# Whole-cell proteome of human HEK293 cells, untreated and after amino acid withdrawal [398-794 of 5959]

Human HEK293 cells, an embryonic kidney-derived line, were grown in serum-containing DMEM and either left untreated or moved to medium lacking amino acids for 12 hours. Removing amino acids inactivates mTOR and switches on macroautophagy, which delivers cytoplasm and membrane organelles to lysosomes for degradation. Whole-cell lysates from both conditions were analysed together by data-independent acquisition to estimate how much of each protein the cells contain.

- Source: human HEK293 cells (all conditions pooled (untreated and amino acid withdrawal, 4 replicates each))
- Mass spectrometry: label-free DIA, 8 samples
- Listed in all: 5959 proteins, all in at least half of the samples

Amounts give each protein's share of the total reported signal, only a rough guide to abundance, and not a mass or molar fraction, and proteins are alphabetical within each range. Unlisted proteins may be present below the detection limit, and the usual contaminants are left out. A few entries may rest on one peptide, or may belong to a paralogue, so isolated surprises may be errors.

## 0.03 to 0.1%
- ABCE1, ATP-binding cassette sub-family E member 1
- ACAT2, Acetyl-CoA acetyltransferase, cytosolic
- ADH5, Alcohol dehydrogenase class-3
- AHSA1, Activator of 90 kDa heat shock protein ATPase homolog 1
- API5, Apoptosis inhibitor 5
- APRT, Adenine phosphoribosyltransferase
- ARCN1, Coatomer subunit delta
- ARHGDIA, Rho GDP-dissociation inhibitor 1
- ARPC4, Actin-related protein 2/3 complex subunit 4
- ATP5MF, ATP synthase F(0) complex subunit f, mitochondrial
- ATP5MG, ATP synthase F(0) complex subunit g, mitochondrial
- BZW1, eIF5-mimic protein 2
- CAD, Multifunctional protein CAD
- CALU, Calumenin
- CANX, Calnexin
- CAP1, Adenylyl cyclase-associated protein 1
- CDV3, Protein CDV3 homolog
- CELF1, CUGBP Elav-like family member 1
- CHORDC1, Cysteine and histidine-rich domain-containing protein 1
- CKMT1A, Creatine kinase U-type, mitochondrial
- COX5B, Cytochrome c oxidase subunit 5B, mitochondrial
- CPNE3, Copine-3
- CPSF6, Cleavage and polyadenylation specificity factor subunit 6
- CRKL, Crk-like protein
- CTTN, Src substrate cortactin
- DAZAP1, DAZ-associated protein 1
- DCTN2, Dynactin subunit 2
- DDB1, DNA damage-binding protein 1
- DDX1, ATP-dependent RNA helicase DDX1
- DUT, Deoxyuridine 5'-triphosphate nucleotidohydrolase, mitochondrial
- EDF1, Endothelial differentiation-related factor 1
- EFTUD2, 116 kDa U5 small nuclear ribonucleoprotein component
- EIF1AX, Eukaryotic translation initiation factor 1A, X-chromosomal
- EIF2S2, Eukaryotic translation initiation factor 2 subunit 2
- EIF3A, Eukaryotic translation initiation factor 3 subunit A
- EIF3B, Eukaryotic translation initiation factor 3 subunit B
- EIF3C, Eukaryotic translation initiation factor 3 subunit C
- EIF3E, Eukaryotic translation initiation factor 3 subunit E
- EIF3H, Eukaryotic translation initiation factor 3 subunit H
- EIF3J, Eukaryotic translation initiation factor 3 subunit J
- EIF3L, Eukaryotic translation initiation factor 3 subunit L
- EIF4A3, Eukaryotic initiation factor 4A-III
- EIF5B, Eukaryotic translation initiation factor 5B
- EML6, Echinoderm microtubule-associated protein-like 6
- ENSA, Alpha-endosulfine
- ERP29, Endoplasmic reticulum resident protein 29
- EWSR1, RNA-binding protein EWS
- FKBP3, Peptidyl-prolyl cis-trans isomerase FKBP3
- FLNB, Filamin-B
- FXR2, RNA-binding protein FXR2
- GANAB, Neutral alpha-glucosidase AB
- GDI2, Rab GDP dissociation inhibitor beta
- GLRX3, Glutaredoxin-3
- GNL3, Guanine nucleotide-binding protein-like 3
- GOT2, Aspartate aminotransferase, mitochondrial
- GSPT1, Eukaryotic peptide chain release factor GTP-binding subunit ERF3A
- GSR, Glutathione reductase, mitochondrial
- HMGB2, High mobility group protein B2
- HMGB3, High mobility group protein B3
- HNRNPA0, Heterogeneous nuclear ribonucleoprotein A0
- HNRNPH3, Heterogeneous nuclear ribonucleoprotein H3
- HSD17B10, 3-hydroxyacyl-CoA dehydrogenase type-2
- HSPH1, Heat shock protein 105 kDa
- HYOU1, Hypoxia up-regulated protein 1
- IARS1, Isoleucine--tRNA ligase, cytoplasmic
- JPT2, Jupiter microtubule associated homolog 2
- KIF5B, Kinesin-1 heavy chain
- KPNA3, Importin subunit alpha-4
- LIMD1, LIM domain-containing protein 1
- LMNA, Prelamin-A/C
- LRRC59, Leucine-rich repeat-containing protein 59
- LSM4, U6 snRNA-associated Sm-like protein LSm4
- LUC7L2, Putative RNA-binding protein Luc7-like 2
- MACROH2A1, Core histone macro-H2A.1
- MAD2L1, Mitotic spindle assembly checkpoint protein MAD2A
- MAGOH/MAGOHB, Protein mago nashi homolog
- MAPK1, Mitogen-activated protein kinase 1
- MARS1, Methionine--tRNA ligase, cytoplasmic
- MCM2, DNA replication licensing factor MCM2
- MCM3, DNA replication licensing factor MCM3
- MCM7, DNA replication licensing factor MCM7
- MRPL12, Large ribosomal subunit protein bL12m
- MSH6, DNA mismatch repair protein Msh6
- MT-CO2, Cytochrome c oxidase subunit 2
- MYL12B/MYL12A, Myosin regulatory light chain 12B
- NAA15, N-alpha-acetyltransferase 15, NatA auxiliary subunit
- NUP214, Nuclear pore complex protein Nup214
- PEBP1, Phosphatidylethanolamine-binding protein 1
- PGD, 6-phosphogluconate dehydrogenase, decarboxylating
- PHB2, Prohibitin-2
- PNP, Purine nucleoside phosphorylase
- POLD1, DNA polymerase delta catalytic subunit
- PPIH, Peptidyl-prolyl cis-trans isomerase H
- PPP1CA, Serine/threonine-protein phosphatase PP1-alpha catalytic subunit
- PPP2CA, Serine/threonine-protein phosphatase 2A catalytic subunit alpha isoform
- PRDX3, Thioredoxin-dependent peroxide reductase, mitochondrial
- PRDX4, Peroxiredoxin-4
- PRMT1, Protein arginine N-methyltransferase 1
- PRMT5, Protein arginine N-methyltransferase 5
- PSMB2, Proteasome subunit beta type-2
- PSMB4, Proteasome subunit beta type-4
- PSMB6, Proteasome subunit beta type-6
- PSMB7, Proteasome subunit beta type-7
- PSMC2, 26S proteasome regulatory subunit 7
- PSMC3, 26S proteasome regulatory subunit 6A
- PSMC4, 26S proteasome regulatory subunit 6B
- PSMC5, 26S proteasome regulatory subunit 8
- PSMC6, 26S proteasome regulatory subunit 10B
- PSMD1, 26S proteasome non-ATPase regulatory subunit 1
- PSMD13, 26S proteasome non-ATPase regulatory subunit 13
- PSMD14, 26S proteasome non-ATPase regulatory subunit 14
- PSMD2, 26S proteasome non-ATPase regulatory subunit 2
- PSMD4, 26S proteasome non-ATPase regulatory subunit 4
- PSMD8, 26S proteasome non-ATPase regulatory subunit 8
- QKI, KH domain-containing RNA-binding protein QKI
- RAB11B, Ras-related protein Rab-11B
- RAB14, Ras-related protein Rab-14
- RAB7A, Ras-related protein Rab-7a
- RANBP3, Ran-binding protein 3
- RANGAP1, Ran GTPase-activating protein 1
- RAP1B, Ras-related protein Rap-1b
- RBM14, RNA-binding protein 14
- RBM25, RNA-binding protein 25
- RNH1, Ribonuclease inhibitor
- RPA2, Replication protein A 32 kDa subunit
- RPL14, Large ribosomal subunit protein eL14
- RPL28, Large ribosomal subunit protein eL28
- RPL36AL, Ribosomal protein eL42-like
- RPL37A, Large ribosomal subunit protein eL43
- RPL38, Large ribosomal subunit protein eL38
- RPL39/RPL39P5, Large ribosomal subunit protein eL39
- RPS17, Small ribosomal subunit protein eS17
- RPS23, Small ribosomal subunit protein uS12
- RPS26, Small ribosomal subunit protein eS26
- RTCB, RNA-splicing ligase RtcB homolog
- RTRAF, RNA transcription, translation and transport factor protein
- SAE1, SUMO-activating enzyme subunit 1
- SAFB, Scaffold attachment factor B1
- SAR1A, Small COPII coat GTPase SAR1A
- SEPTIN2, Septin-2
- SEPTIN7, Septin-7
- SF1, Splicing factor 1
- SF3A1, Splicing factor 3A subunit 1
- SF3A3, Splicing factor 3A subunit 3
- SF3B1, Splicing factor 3B subunit 1
- SGTA, Small glutamine-rich tetratricopeptide repeat-containing protein alpha
- SH3GL1, Endophilin-A2
- SHMT2, Serine hydroxymethyltransferase, mitochondrial
- SLC1A5, Neutral amino acid transporter B(0)
- SNRNP40, U5 small nuclear ribonucleoprotein 40 kDa protein
- SNRPD1, Small nuclear ribonucleoprotein Sm D1
- SNRPF, Small nuclear ribonucleoprotein F
- SRSF9, Serine/arginine-rich splicing factor 9
- STRBP, Spermatid perinuclear RNA-binding protein
- STUB1, E3 ubiquitin-protein ligase CHIP
- SUMO2, Small ubiquitin-related modifier 2
- TARDBP, TAR DNA-binding protein 43
- TCERG1, Transcription elongation regulator 1
- THRAP3, Thyroid hormone receptor-associated protein 3
- TMED8, Protein TMED8
- TMPO, Lamina-associated polypeptide 2, isoform alpha
- TNPO1, Transportin-1
- TOMM40, Mitochondrial import receptor subunit TOM40 homolog
- TPD52L2, Tumor protein D54
- TUBB2B, Tubulin beta-2B chain
- TXNDC17, Thioredoxin domain-containing protein 17
- UBA2, SUMO-activating enzyme subunit 2
- UBE2I, SUMO-conjugating enzyme UBC9
- UBE2L3, Ubiquitin-conjugating enzyme E2 L3
- UBE2N, Ubiquitin-conjugating enzyme E2 N
- UBE2V1, Ubiquitin-conjugating enzyme E2 variant 1
- UBQLN2, Ubiquilin-2
- VDAC2, Non-selective voltage-gated ion channel VDAC2
- WDR1, WD repeat-containing protein 1
- WDR12, Ribosome biogenesis protein WDR12
- WDR77, Methylosome protein WDR77
- XPO1, Exportin-1
- YARS1, Tyrosine--tRNA ligase, cytoplasmic
- ZNF207, BUB3-interacting and GLEBS motif-containing protein ZNF207

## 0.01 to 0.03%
- AARS1, Alanine--tRNA ligase, cytoplasmic
- ACIN1, Apoptotic chromatin condensation inducer in the nucleus
- ACTL6A, Actin-like protein 6A
- ACTR3, Actin-related protein 3
- ADSS2, Adenylosuccinate synthetase isozyme 2
- AFF4, AF4/FMR2 family member 4
- AIMP1, Aminoacyl tRNA synthase complex-interacting multifunctional protein 1
- AIMP2, Aminoacyl tRNA synthase complex-interacting multifunctional protein 2
- AKR1B1, Aldo-keto reductase family 1 member B1
- ALDOC, Fructose-bisphosphate aldolase C
- ALYREF, THO complex subunit 4
- AP1B1, AP-1 complex subunit beta-1
- AP2B1, AP-2 complex subunit beta
- APEX1, DNA repair nuclease/redox regulator APEX1
- ARF4, ADP-ribosylation factor 4
- ARPC3, Actin-related protein 2/3 complex subunit 3
- ARPC5, Actin-related protein 2/3 complex subunit 5
- ATAD3A, ATPase family AAA domain-containing protein 3A
- ATP5F1D, ATP synthase F(1) complex subunit delta, mitochondrial
- ATXN2L, Ataxin-2-like protein
- BAG2, BAG family molecular chaperone regulator 2
- BCAP31, B-cell receptor-associated protein 31
- BLMH, Bleomycin hydrolase
- BOLA2, BolA-like protein 2
- BRIX1, Ribosome biogenesis protein BRX1 homolog
- BTF3L4, Transcription factor BTF3 homolog 4
- CAPZB, F-actin-capping protein subunit beta
- CDC37, Hsp90 co-chaperone Cdc37
- CFAP206, Cilia- and flagella-associated protein 206
- CFL2, Cofilin-2
- CHD4, Chromodomain-helicase-DNA-binding protein 4
- CKAP5, Cytoskeleton-associated protein 5
- CLIC4, Chloride intracellular channel protein 4
- CLTA, Clathrin light chain A
- CMPK1, UMP-CMP kinase
- COPA, Coatomer subunit alpha
- COPB1, Coatomer subunit beta
- COPB2, Coatomer subunit beta'
- COPG1, Coatomer subunit gamma-1
- COX6C, Cytochrome c oxidase subunit 6C
- CSDE1, Cold shock domain-containing protein E1
- CTNND1, Catenin delta-1
- CYFIP1, Cytoplasmic FMR1-interacting protein 1
- DARS1, Aspartate--tRNA ligase, cytoplasmic
- DCTPP1, dCTP pyrophosphatase 1
- DDOST, Dolichyl-diphosphooligosaccharide--protein glycosyltransferase 48 kDa subunit
- DDX46, Probable ATP-dependent RNA helicase DDX46
- DIS3, Exosome complex exonuclease RRP44
- DLD, Dihydrolipoyl dehydrogenase, mitochondrial
- DNAJA1, DnaJ homolog subfamily A member 1
- DNAJC7, DnaJ homolog subfamily C member 7
- DNAJC8, DnaJ homolog subfamily C member 8
- DNM3, Dynamin-3
- DR1, Protein Dr1
- DRAP1, Dr1-associated corepressor
- DSTN, Destrin
- DYNC1H1, Cytoplasmic dynein 1 heavy chain 1
- DYNC1I2, Cytoplasmic dynein 1 intermediate chain 2
- EIF1, Eukaryotic translation initiation factor 1
- EIF2A, Eukaryotic translation initiation factor 2A
- EIF2AK2, Interferon-induced, double-stranded RNA-activated protein kinase
- EIF3F, Eukaryotic translation initiation factor 3 subunit F
- EIF3I, Eukaryotic translation initiation factor 3 subunit I
- EIF3M, Eukaryotic translation initiation factor 3 subunit M
- EIF4G2, Eukaryotic translation initiation factor 4 gamma 2
- ENY2, Transcription and mRNA export factor ENY2
- EPPK1, Epiplakin
- ESD, S-formylglutathione hydrolase
- ETF1, Eukaryotic peptide chain release factor subunit 1
- FDPS, Farnesyl pyrophosphate synthase
- FUBP3, Far upstream element-binding protein 3
- FXR1, RNA-binding protein FXR1
- G3BP2, Ras GTPase-activating protein-binding protein 2
- GARS1, Glycine--tRNA ligase
- GCN1, Stalled ribosome sensor GCN1
- GLOD4, Glyoxalase domain-containing protein 4
- HARS1, Histidine--tRNA ligase, cytoplasmic
- HAS1, Hyaluronan synthase 1
- HAT1, Histone acetyltransferase type B catalytic subunit
- HCFC1, Host cell factor 1
- HK2, Hexokinase-2
- HSP90AB4P, Putative heat shock protein HSP 90-beta 4
- HSPA4L, Heat shock 70 kDa protein 4L
- IPO7, Importin-7
- KPNA6, Importin subunit alpha-7
- LAMP1, Lysosome-associated membrane glycoprotein 1
- LARP1, La-related protein 1
- LARS1, Leucine--tRNA ligase, cytoplasmic
- LMNB2, Lamin-B2
- LRPPRC, Leucine-rich PPR motif-containing protein, mitochondrial
- LSM6, U6 snRNA-associated Sm-like protein LSm6
- LSM7, U6 snRNA-associated Sm-like protein LSm7
- MCM4, DNA replication licensing factor MCM4
- MCM6, DNA replication licensing factor MCM6
- MCTS1, Malignant T-cell-amplified sequence 1
- MRTO4, mRNA turnover protein 4 homolog
- MTPN, Myotrophin
- MYBBP1A, Myb-binding protein 1A
- NAA10, N-alpha-acetyltransferase 10
- NAMPT, Nicotinamide phosphoribosyltransferase
- NARS1, Asparagine--tRNA ligase, cytoplasmic
- NAT10, RNA cytidine acetyltransferase
- NAXE, NAD(P)H-hydrate epimerase
- NOC2L, Nucleolar complex protein 2 homolog
- NOP58, Nucleolar protein 58
- NPM3, Nucleoplasmin-3
- NUDT5, ADP-sugar pyrophosphatase
- NUP107, Nuclear pore complex protein Nup107
- NUP93, Nuclear pore complex protein Nup93
- NUTF2, Nuclear transport factor 2
- P4HB, Protein disulfide-isomerase
- PAK2, Serine/threonine-protein kinase PAK 2
- PCMT1, Protein-L-isoaspartate(D-aspartate) O-methyltransferase
- PCNP, PEST proteolytic signal-containing nuclear protein
- PDCD10, Programmed cell death protein 10
- PDCD6IP, Programmed cell death 6-interacting protein
- PDIA4, Protein disulfide-isomerase A4
- PFAS, Phosphoribosylformylglycinamidine synthase
- PFDN5, Prefoldin subunit 5
- PFDN6, Prefoldin subunit 6
- PFN2, Profilin-2
- PGRMC1, Membrane-associated progesterone receptor component 1
- PHF5A, PHD finger-like domain-containing protein 5A
- PITPNB, Phosphatidylinositol transfer protein beta isoform
- PLRG1, Pleiotropic regulator 1
- PNN, Pinin
- POLE3, DNA polymerase epsilon subunit 3
- POLR2C, DNA-directed RNA polymerase II subunit RPB3
- PPA2, Inorganic pyrophosphatase 2, mitochondrial
- PPAT, Amidophosphoribosyltransferase
- PPIE, Peptidyl-prolyl cis-trans isomerase E
- PPIL1, Peptidyl-prolyl cis-trans isomerase-like 1
- PPIL4, Peptidyl-prolyl cis-trans isomerase-like 4
- PPP1CB, Serine/threonine-protein phosphatase PP1-beta catalytic subunit
- PPP2R2A, Serine/threonine-protein phosphatase 2A 55 kDa regulatory subunit B alpha isoform
- PRPF8, Pre-mRNA-processing-splicing factor 8
- PSAT1, Phosphoserine aminotransferase
- PSMA2, Proteasome subunit alpha type-2
- PSMB3, Proteasome subunit beta type-3
- PSMB5, Proteasome subunit beta type-5
- PSMC1, 26S proteasome regulatory subunit 4
- PSMD3, 26S proteasome non-ATPase regulatory subunit 3
- PSMD6, 26S proteasome non-ATPase regulatory subunit 6
- PSME3, Proteasome activator complex subunit 3
- PTMS, Parathymosin
- PTRHD1, Putative peptidyl-tRNA hydrolase PTRHD1
- PUF60, Poly(U)-binding-splicing factor PUF60
- QARS1, Glutamine--tRNA ligase
- QRICH1, Transcriptional regulator QRICH1
- RAD23A, UV excision repair protein RAD23 homolog A
- RARS1, Arginine--tRNA ligase, cytoplasmic
- RBM39, RNA-binding protein 39
- RBM4, RNA-binding protein 4
- RCN1, Reticulocalbin-1
- RDH11, Retinol dehydrogenase 11
- REEP5, Receptor expression-enhancing protein 5
- RFC5, Replication factor C subunit 5
- RPA1, Replication protein A 70 kDa DNA-binding subunit
- RPA3, Replication protein A 14 kDa subunit
- RRS1, Ribosome biogenesis regulatory protein homolog
- SAP18, Histone deacetylase complex subunit SAP18
- SARS1, Serine--tRNA ligase, cytoplasmic
- SBDS, Ribosome maturation protein SBDS
- SCP2, Sterol carrier protein 2
- SEPTIN11, Septin-11
- SEPTIN9, Septin-9
- SF3A2, Splicing factor 3A subunit 2
- SF3B6, Splicing factor 3B subunit 6
- SLC16A1, Monocarboxylate transporter 1
- SLIRP, SRA stem-loop-interacting RNA-binding protein, mitochondrial
- SMARCC1, SWI/SNF complex subunit SMARCC1
- SMC2, Structural maintenance of chromosomes protein 2
- SNRNP200, U5 small nuclear ribonucleoprotein 200 kDa helicase
- SNRPA, U1 small nuclear ribonucleoprotein A
- SNRPC, U1 small nuclear ribonucleoprotein C
- SNW1, SNW domain-containing protein 1
- SNX3, Sorting nexin-3
- SON, Protein SON
- SPTAN1, Spectrin alpha chain, non-erythrocytic 1
- SRRT, Serrate RNA effector molecule homolog
- SRSF10, Serine/arginine-rich splicing factor 10
- SRSF11, Serine/arginine-rich splicing factor 11
- SSBP1, Single-stranded DNA-binding protein, mitochondrial
- STRAP, Serine-threonine kinase receptor-associated protein
- SUGT1, Protein SGT1 homolog
- SUMO1, Small ubiquitin-related modifier 1
- TCEA1, Transcription elongation factor A protein 1
- TCOF1, Treacle protein
- TFAM, Transcription factor A, mitochondrial
- TFG, Protein TFG
- TIAL1, Nucleolysin TIAR
- TLE1, Transducin-like enhancer protein 1
- TLE3, Transducin-like enhancer protein 3
- TMEM109, Voltage-gated monoatomic cation channel TMEM109
- TOMM34, Mitochondrial import receptor subunit TOM34
- TPM4, Tropomyosin alpha-4 chain
- TPP2, Tripeptidyl-peptidase 2
- TPT1, Translationally-controlled tumor protein
- TSN, Translin
- TSR1, Pre-rRNA-processing protein TSR1 homolog
- TUBB6, Tubulin beta-6 chain
- TXNDC12, Thioredoxin domain-containing protein 12
- TXNDC5, Thioredoxin domain-containing protein 5
- UBAP2L, Ubiquitin-associated protein 2-like
- UBE2D3/UBE2D2, Ubiquitin-conjugating enzyme E2 D3
- UBE2E3, Ubiquitin-conjugating enzyme E2 E3
- UBTF, Nucleolar transcription factor 1
- UPF1, Regulator of nonsense transcripts 1
- USP14, Ubiquitin carboxyl-terminal hydrolase 14
- VARS1, Valine--tRNA ligase
- VAT1, Synaptic vesicle membrane protein VAT-1 homolog
- VBP1, Prefoldin subunit 3
- VCL, Vinculin
- VDAC3, Non-selective voltage-gated ion channel VDAC3
- VPS35, Vacuolar protein sorting-associated protein 35
- VTA1, Vacuolar protein sorting-associated protein VTA1 homolog
- ZNRD2, Protein ZNRD2
- ZRANB2, Zinc finger Ran-binding domain-containing protein 2